Title: Equus caballus RBM8A – RNA binding motif protein 8A

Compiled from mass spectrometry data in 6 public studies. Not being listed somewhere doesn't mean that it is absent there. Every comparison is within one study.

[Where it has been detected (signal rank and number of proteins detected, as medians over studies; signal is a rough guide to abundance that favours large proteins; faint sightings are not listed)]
* superficial digital flexor tendon — no. 860 of 4600 (1 study)
* common digital extensor tendon — no. 1000 of 3800 (1 study)
* deep digital flexor tendon — no. 1100 of 3900 (1 study)
* articular cartilage — no. 1000 of 3000 (1 study)
* endometrium — no. 1200 of 2000 (1 study)
* myofibroblasts — no. 1800 of 3200 (1 study)
* right atrium — no. 2100 of 3900 (2 studies, 1200 to 3000)
* left ventricle — no. 2000 of 3600 (2 studies, 1300 to 2800)
* left atrium — no. 2200 of 3800 (2 studies, 1200 to 3200)
* right ventricle — no. 2900 of 4600 (1 study)